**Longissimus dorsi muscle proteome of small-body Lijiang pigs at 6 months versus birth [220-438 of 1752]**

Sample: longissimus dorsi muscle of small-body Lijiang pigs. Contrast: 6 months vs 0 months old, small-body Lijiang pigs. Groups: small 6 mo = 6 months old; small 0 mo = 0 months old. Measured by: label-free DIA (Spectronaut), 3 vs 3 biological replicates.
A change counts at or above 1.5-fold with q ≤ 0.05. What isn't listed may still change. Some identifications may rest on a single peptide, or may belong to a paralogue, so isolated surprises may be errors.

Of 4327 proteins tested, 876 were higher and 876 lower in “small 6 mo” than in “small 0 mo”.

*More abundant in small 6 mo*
* PVALB – parvalbumin [ENSSSCP00000044894.1]	5.4-fold
* CAPN3 – calpain 3 [ENSSSCP00000066545.2]	5.4-fold
* EML1 – EMAP like 1 [ENSSSCP00000059702.1]	5.3-fold
* ENSSSCP00000012908.6	5.2-fold
* CTSK – Cathepsin K [Q9GLE3]	5.1-fold
* ENSSSCP00000030558.3	5.1-fold
* SCIN – scinderin [ENSSSCP00000042258.1]	5.1-fold
* MSH4 – mutS homolog 4 [ENSSSCP00000004084.2]	5-fold
* MYOM2 – myomesin 2 [ENSSSCP00000040201.3]	5-fold
* MYH1 – myosin heavy chain 1 [ENSSSCP00000019077.5]	5-fold
* LRRC20 – leucine rich repeat containing 20 [ENSSSCP00000040161.1]	4.9-fold
* HOXD1 – homeobox D1 [ENSSSCP00000016938.2]	4.9-fold
* SERPINB1 – serpin family B member 1 [ENSSSCP00000075026.1]	4.9-fold
* VPS41 – VPS41 subunit of HOPS complex [ENSSSCP00000017767.4]	4.8-fold
* UBE2V1 – ubiquitin conjugating enzyme E2 V1 [ENSSSCP00000022959.1]	4.8-fold
* OARD1 – O-acyl-ADP-ribose deacylase 1 [ENSSSCP00000022125.1]	4.8-fold
* TMOD4 – tropomodulin 4 [ENSSSCP00000007072.5]	4.7-fold
* ART5 – ADP-ribosyltransferase 5 [ENSSSCP00000077419.1]	4.7-fold
* CASQ1 – calsequestrin 1 [ENSSSCP00000006813.2]	4.7-fold
* MYOZ1 – Myozenin-1 [Q4PS85]	4.7-fold
* HSF4 – heat shock transcription factor 4 [ENSSSCP00000049979.2]	4.7-fold
* ENSSSCP00000000313.5 – protein phosphatase 1 regulatory inhibitor subunit 1A	4.7-fold
* TTL – Tubulin--tyrosine ligase [P38160]	4.6-fold
* ENSSSCP00000002696.2	4.6-fold
* ENSSSCP00000063945.1 – protein phosphatase 1 regulatory inhibitor subunit 1A	4.6-fold
* ZC3HAV1 – zinc finger CCCH-type containing, antiviral 1 [ENSSSCP00000036920.1]	4.6-fold
* ENSSSCP00000077678.1	4.6-fold
* FHOD1 – formin homology 2 domain containing 1 [ENSSSCP00000075871.1]	4.5-fold
* ENSSSCP00000074097.1	4.5-fold
* ENSSSCP00000051643.3	4.5-fold
* GRHPR – glyoxylate and hydroxypyruvate reductase [ENSSSCP00000005741.3]	4.5-fold
* PHKA2 – phosphorylase kinase regulatory subunit alpha 2 [ENSSSCP00000051742.1]	4.5-fold
* MYBPH – myosin binding protein H [ENSSSCP00000023852.2]	4.5-fold
* SMPDL3B – sphingomyelin phosphodiesterase acid like 3B [ENSSSCP00000003886.3]	4.5-fold
* ANKRD44 – ankyrin repeat domain 44 [ENSSSCP00000040967.2]	4.4-fold
* NIT1 – nitrilase 1 [ENSSSCP00000038506.3]	4.4-fold
* TNNI2 – troponin I2, fast skeletal type [ENSSSCP00000042975.1]	4.4-fold
* EDF1 – endothelial differentiation related factor 1 [ENSSSCP00000057869.2]	4.3-fold
* DAPK1 – death associated protein kinase 1 [ENSSSCP00000027636.2]	4.3-fold
* LRSAM1 – leucine rich repeat and sterile alpha motif containing 1 [ENSSSCP00000006013.4]	4.3-fold
* PIN4 – peptidylprolyl cis/trans isomerase, NIMA-interacting 4 [ENSSSCP00000061031.1]	4.3-fold
* ABCF2 – ATP binding cassette subfamily F member 2 [ENSSSCP00000041487.1]	4.3-fold
* SPR – sepiapterin reductase [ENSSSCP00000032071.3]	4.3-fold
* HSPA4L – heat shock protein family A (Hsp70) member 4 like [ENSSSCP00000009687.4]	4.2-fold
* GPX4 – Phospholipid hydroperoxide glutathione peroxidase [P36968]	4.2-fold
* ENSSSCP00000058104.2	4.2-fold
* PDLIM3 – PDZ and LIM domain protein 3 [Q6QGC0]	4.2-fold
* ENSSSCP00000075205.1	4.1-fold
* MYL11 – myosin light chain 11 [ENSSSCP00000008328.2]	4.1-fold
* ENSSSCP00000035393.2	4.1-fold
* TAP1 – transporter 1, ATP binding cassette subfamily B member [ENSSSCP00000001588.2]	4.1-fold
* ENSSSCP00000065907.1	4.1-fold
* ENSSSCP00000074600.1	4-fold
* SH3BGR – SH3 domain binding glutamate rich protein [ENSSSCP00000022596.1]	4-fold
* GLO1 – glyoxalase I [ENSSSCP00000074911.1]	4-fold
* ADSS1 – adenylosuccinate synthase 1 [ENSSSCP00000065667.1]	4-fold
* ENO1 – enolase 1 [ENSSSCP00000047291.1]	4-fold
* ENSSSCP00000074830.1	4-fold
* IGHM – immunoglobulin heavy constant mu [ENSSSCP00000044822.3]	4-fold
* GPX3 – glutathione peroxidase 3 [ENSSSCP00000043711.2]	3.9-fold
* ENSSSCP00000017116.5 – myosin light chain 1	3.9-fold
* ATP2A1 – ATPase sarcoplasmic/endoplasmic reticulum Ca2+ transporting 1 [ENSSSCP00000045878.3]	3.9-fold
* ENSSSCP00000052902.2 – LIM domain binding 3	3.9-fold
* ACTA1 – Actin, alpha skeletal muscle [P68137]	3.9-fold
* TNNC2 – troponin C2, fast skeletal type [ENSSSCP00000077227.1]	3.9-fold
* UBE2D4 – ubiquitin conjugating enzyme E2 D4 (putative) [ENSSSCP00000017712.4]	3.8-fold
* TRDN – triadin [ENSSSCP00000068792.1]	3.8-fold
* CHAC2 – ChaC glutathione specific gamma-glutamylcyclotransferase 2 [ENSSSCP00000051521.1]	3.8-fold
* MACROD1 – mono-ADP ribosylhydrolase 1 [ENSSSCP00000013870.3]	3.8-fold
* HACD1 – 3-hydroxyacyl-CoA dehydratase 1 [ENSSSCP00000034651.1]	3.7-fold
* MYOM1 – myomesin 1 [ENSSSCP00000021846.2]	3.7-fold
* PLCH1 – phospholipase C eta 1 [ENSSSCP00000022792.3]	3.7-fold
* GAPDHS – glyceraldehyde-3-phosphate dehydrogenase, spermatogenic [ENSSSCP00000003110.5]	3.7-fold
* CAPZB – capping actin protein of muscle Z-line subunit beta [ENSSSCP00000003793.3]	3.7-fold
* RYR1 – ryanodine receptor 1 [ENSSSCP00000077900.1]	3.7-fold
* SESN1 – sestrin 1 [ENSSSCP00000048401.2]	3.7-fold
* C2 – complement C2 [ENSSSCP00000001521.3]	3.7-fold
* CA14 – carbonic anhydrase 14 [ENSSSCP00000019323.3]	3.7-fold
* PSMB8 – proteasome 20S subunit beta 8 [ENSSSCP00000001581.1]	3.7-fold
* EML2 – EMAP like 2 [ENSSSCP00000033306.1]	3.7-fold
* NPC1 – NPC intracellular cholesterol transporter 1 [ENSSSCP00000004014.4]	3.7-fold
* ENSSSCP00000049211.3	3.6-fold
* ENSSSCP00000057814.3	3.6-fold
* PDLIM3 – PDZ and LIM domain 3 [ENSSSCP00000072776.2]	3.6-fold
* TRIM63 – tripartite motif containing 63 [ENSSSCP00000019325.4]	3.6-fold
* TMCO1 – Calcium load-activated calcium channel [C5HGF3]	3.6-fold
* SQSTM1 – sequestosome 1 [ENSSSCP00000056985.3]	3.6-fold
* LSM5 – LSM5 homolog, U6 small nuclear RNA and mRNA degradation associated [ENSSSCP00000025145.1]	3.6-fold
* PLCD4 – phospholipase C delta 4 [ENSSSCP00000017155.3]	3.6-fold
* CAMK2G – calcium/calmodulin dependent protein kinase II gamma [ENSSSCP00000035597.2]	3.6-fold
* ENSSSCP00000067472.1 – trans-2,3-enoyl-CoA reductase	3.6-fold
* ENSSSCP00000037376.2	3.5-fold
* KTI12 – KTI12 chromatin associated homolog [ENSSSCP00000063716.1]	3.5-fold
* HIKESHI – heat shock protein nuclear import factor hikeshi [ENSSSCP00000025601.2]	3.5-fold
* ENSSSCP00000003341.3	3.5-fold
* GPX1 – glutathione peroxidase 1 [ENSSSCP00000075808.1]	3.5-fold
* GHDC – GH3 domain containing [ENSSSCP00000018444.3]	3.5-fold
* UCP2 – uncoupling protein 2 [ENSSSCP00000015752.4]	3.5-fold
* SMTNL2 – smoothelin like 2 [ENSSSCP00000018945.2]	3.5-fold
* ENSSSCP00000047593.1	3.5-fold
* ENSSSCP00000021148.3	3.4-fold
* CTSD – cathepsin D [ENSSSCP00000036066.3]	3.4-fold
* NQO1 – NAD(P)H quinone dehydrogenase 1 [ENSSSCP00000002972.2]	3.4-fold
* ANXA7 – annexin A7 [ENSSSCP00000010980.4]	3.4-fold
* SCRN3 – secernin 3 [ENSSSCP00000020459.3]	3.4-fold
* GAMT – guanidinoacetate N-methyltransferase [ENSSSCP00000035097.1]	3.4-fold
* CAPZA2 – F-actin-capping protein subunit alpha-2 [Q29221]	3.4-fold
* ENSSSCP00000032670.1	3.4-fold
* SELENOT – selenoprotein T [ENSSSCP00000080316.1]	3.4-fold

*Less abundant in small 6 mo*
* YWHAQ – tyrosine 3-monooxygenase/tryptophan 5-monooxygenase activation protein theta [ENSSSCP00000063565.1]	3.4-fold
* NASP – nuclear autoantigenic sperm protein [ENSSSCP00000026779.2]	3.4-fold
* SERPINH1 – serpin family H member 1 [ENSSSCP00000034354.1]	3.4-fold
* DSP – desmoplakin [ENSSSCP00000001096.3]	3.4-fold
* PDLIM4 – PDZ and LIM domain 4 [ENSSSCP00000015185.3]	3.3-fold
* NT5E – 5'-nucleotidase ecto [ENSSSCP00000030955.1]	3.3-fold
* FBLN5 – fibulin 5 [ENSSSCP00000002645.3]	3.3-fold
* HIGD1A – HIG1 hypoxia inducible domain family member 1A [ENSSSCP00000012037.2]	3.3-fold
* KRT18 – keratin 18 [ENSSSCP00000067918.2]	3.3-fold
* MRPS27 – mitochondrial ribosomal protein S27 [ENSSSCP00000024423.4]	3.3-fold
* HSDL2 – hydroxysteroid dehydrogenase like 2 [ENSSSCP00000070840.1]	3.3-fold
* MARCKS – myristoylated alanine rich protein kinase C substrate [ENSSSCP00000059154.1]	3.3-fold
* ENSSSCP00000074945.1	3.3-fold
* PTGR3 – prostaglandin reductase 3 [ENSSSCP00000039344.1]	3.2-fold
* MT2A – Metallothionein-2A [P79379]	3.2-fold
* SERPINF1 – serpin family F member 1 [ENSSSCP00000049229.2]	3.2-fold
* ENSSSCP00000057380.1	3.2-fold
* SEPTIN10 – septin 10 [ENSSSCP00000021538.3]	3.2-fold
* NRM – Nurim [Q767L9]	3.2-fold
* MATN2 – matrilin 2 [ENSSSCP00000006494.4]	3.2-fold
* LMNB1 – lamin B1 [ENSSSCP00000015156.2]	3.2-fold
* MRPL24 – mitochondrial ribosomal protein L24 [ENSSSCP00000006894.2]	3.2-fold
* NFYB – nuclear transcription factor Y subunit beta [ENSSSCP00000045579.1]	3.2-fold
* NUCKS1 – nuclear casein kinase and cyclin dependent kinase substrate 1 [ENSSSCP00000020718.3]	3.1-fold
* DMAC2L – distal membrane arm assembly component 2 like [ENSSSCP00000034229.1]	3.1-fold
* ABHD11 – abhydrolase domain containing 11 [ENSSSCP00000008239.4]	3.1-fold
* NAGA – alpha-N-acetylgalactosaminidase [ENSSSCP00000047783.3]	3.1-fold
* SUCLG2 – succinate-CoA ligase GDP-forming subunit beta [ENSSSCP00000053375.2]	3.1-fold
* COX7C – Cytochrome c oxidase subunit 7C, mitochondrial [Q1W0Y2]	3.1-fold
* TIMMDC1 – translocase of inner mitochondrial membrane domain containing 1 [ENSSSCP00000054159.1]	3.1-fold
* ABRACL – ABRA C-terminal like [ENSSSCP00000004478.4]	3.1-fold
* RPL3 – Large ribosomal subunit protein uL3 [Q29293]	3.1-fold
* OLFML3 – olfactomedin like 3 [ENSSSCP00000074485.1]	3.1-fold
* XRCC5 – X-ray repair cross complementing 5 [ENSSSCP00000017137.5]	3.1-fold
* CIRBP – cold inducible RNA binding protein [ENSSSCP00000014276.2]	3.1-fold
* MRPL4 – mitochondrial ribosomal protein L4 [ENSSSCP00000050437.2]	3-fold
* RFTN1 – raftlin, lipid raft linker 1 [ENSSSCP00000011948.3]	3-fold
* RASD1 – ras related dexamethasone induced 1 [ENSSSCP00000055730.1]	3-fold
* NES – nestin [ENSSSCP00000025811.3]	3-fold
* CD81 – CD81 molecule [ENSSSCP00000034876.2]	3-fold
* P4HA1 – prolyl 4-hydroxylase subunit alpha 1 [ENSSSCP00000035425.1]	3-fold
* SNRPE – small nuclear ribonucleoprotein polypeptide E [ENSSSCP00000022254.1]	3-fold
* ENSSSCP00000052683.2	3-fold
* H2AX – H2A.X variant histone [ENSSSCP00000059661.1]	3-fold
* DAP – death associated protein [ENSSSCP00000033825.1]	3-fold
* H2AC25 – H2A.W histone [ENSSSCP00000062549.1]	3-fold
* GLRX5 – glutaredoxin 5 [ENSSSCP00000002703.2]	3-fold
* CD44 – CD44 molecule [ENSSSCP00000028901.3]	3-fold
* SLC25A1 – solute carrier family 25 member 1 [ENSSSCP00000010789.4]	3-fold
* GNAI1 – G protein subunit alpha i1 [ENSSSCP00000016334.4]	3-fold
* ENSSSCP00000029038.2 – S100 calcium binding protein A9	3-fold
* PELP1 – proline, glutamate and leucine rich protein 1 [ENSSSCP00000018989.4]	3-fold
* ENSSSCP00000035689.2	3-fold
* AQR – aquarius intron-binding spliceosomal factor [ENSSSCP00000005171.3]	3-fold
* CLEC3B – C-type lectin domain family 3 member B [ENSSSCP00000041870.1]	3-fold
* TMEM177 – transmembrane protein 177 [ENSSSCP00000039779.1]	3-fold
* ACAA2 – acetyl-CoA acyltransferase 2 [ENSSSCP00000033576.2]	2.9-fold
* RBMS1 – RNA binding motif single stranded interacting protein 1 [ENSSSCP00000016837.3]	2.9-fold
* NFIX – nuclear factor I X [ENSSSCP00000034781.3]	2.9-fold
* COL5A2 – collagen type V alpha 2 chain [ENSSSCP00000016990.3]	2.9-fold
* AHSG – alpha 2-HS glycoprotein [ENSSSCP00000012570.3]	2.9-fold
* ACSL6 – acyl-CoA synthetase long chain family member 6 [ENSSSCP00000044841.1]	2.9-fold
* MRPL41 – mitochondrial ribosomal protein L41 [ENSSSCP00000077826.1]	2.9-fold
* ENSSSCP00000053575.3	2.9-fold
* MRPL9 – mitochondrial ribosomal protein L9 [ENSSSCP00000026577.1]	2.9-fold
* MFAP2 – microfibril associated protein 2 [ENSSSCP00000003777.2]	2.9-fold
* ENSSSCP00000069734.1 – prothymosin alpha	2.9-fold
* PCIF1 – phosphorylated CTD interacting factor 1 [ENSSSCP00000007920.3]	2.9-fold
* PLPP3 – phospholipid phosphatase 3 [ENSSSCP00000004155.3]	2.9-fold
* ENSSSCP00000068890.1 – small integral membrane protein 20	2.9-fold
* TMEM201 – transmembrane protein 201 [ENSSSCP00000003678.2]	2.9-fold
* SNRPD2 – small nuclear ribonucleoprotein D2 polypeptide [ENSSSCP00000069224.1]	2.9-fold
* ENSSSCP00000072043.2	2.9-fold
* SPON1 – spondin 1 [ENSSSCP00000014235.3]	2.8-fold
* ENSSSCP00000010300.5	2.8-fold
* AKAP1 – A-kinase anchoring protein 1 [ENSSSCP00000057370.2]	2.8-fold
* PRXL2B – Prostamide/prostaglandin F synthase [A9CQL8]	2.8-fold
* ENSSSCP00000013250.3 – SH3 domain binding glutamate rich protein like	2.8-fold
* PNKP – polynucleotide kinase 3'-phosphatase [ENSSSCP00000003467.4]	2.8-fold
* TIMM23B – translocase of inner mitochondrial membrane 23 homolog B [ENSSSCP00000032003.1]	2.8-fold
* MRPL40 – mitochondrial ribosomal protein L40 [ENSSSCP00000033416.2]	2.8-fold
* MPZ – myelin protein zero [ENSSSCP00000077438.1]	2.8-fold
* MRPL49 – mitochondrial ribosomal protein L49 [ENSSSCP00000077667.1]	2.8-fold
* MRPS6 – mitochondrial ribosomal protein S6 [ENSSSCP00000074354.1]	2.8-fold
* TUFM – Tu translation elongation factor, mitochondrial [ENSSSCP00000008332.3]	2.8-fold
* TBRG4 – transforming growth factor beta regulator 4 [ENSSSCP00000017723.3]	2.8-fold
* ENSSSCP00000017302.4	2.8-fold
* CDC42EP1 – CDC42 effector protein 1 [ENSSSCP00000027300.3]	2.8-fold
* FYN – Tyrosine-protein kinase Fyn [A1Y2K1]	2.8-fold
* PAICS – phosphoribosylaminoimidazole carboxylase and phosphoribosylaminoimidazolesuccinocarboxamide synthase [ENSSSCP00000009493.4]	2.8-fold
* ISOC2 – isochorismatase domain containing 2 [ENSSSCP00000003568.3]	2.8-fold
* CRYBG3 – crystallin beta-gamma domain containing 3 [ENSSSCP00000027941.2]	2.8-fold
* C1QBP – complement C1q binding protein [ENSSSCP00000035175.2]	2.8-fold
* YWHAZ – tyrosine 3-monooxygenase/tryptophan 5-monooxygenase activation protein zeta [ENSSSCP00000031651.1]	2.7-fold
* DPYSL2 – dihydropyrimidinase like 2 [ENSSSCP00000010316.5]	2.7-fold
* ISYNA1 – inositol-3-phosphate synthase 1 [ENSSSCP00000048618.1]	2.7-fold
* MAP1LC3A – microtubule associated protein 1 light chain 3 alpha [ENSSSCP00000007753.2]	2.7-fold
* HMGCL – 3-hydroxy-3-methylglutaryl-CoA lyase [ENSSSCP00000023921.3]	2.7-fold
* XRCC6 – X-ray repair cross complementing 6 [ENSSSCP00000000065.5]	2.7-fold
* PDS5B – PDS5 cohesin associated factor B [ENSSSCP00000044316.2]	2.7-fold
* SLC25A42 – solute carrier family 25 member 42 [ENSSSCP00000034495.1]	2.7-fold
* SHMT2 – serine hydroxymethyltransferase 2 [ENSSSCP00000056662.3]	2.7-fold
* MT-CO1 – Cytochrome c oxidase subunit 1 [O79876]	2.7-fold
* CLPP – caseinolytic mitochondrial matrix peptidase proteolytic subunit [ENSSSCP00000034106.1]	2.7-fold
* FBLIM1 – filamin binding LIM protein 1 [ENSSSCP00000003763.3]	2.7-fold
* ENSSSCP00000006390.2 – N-terminal glutamine amidase 1	2.7-fold
* ENSSSCP00000029555.3 – RBMX like 1	2.7-fold
* HNRNPH3 – heteroous nuclear ribonucleoprotein H3 [ENSSSCP00000022892.4]	2.7-fold
* COX6A1 – cytochrome c oxidase subunit 6A1 [ENSSSCP00000055209.2]	2.7-fold
* MGST3 – microsomal glutathione S-transferase 3 [ENSSSCP00000006744.2]	2.6-fold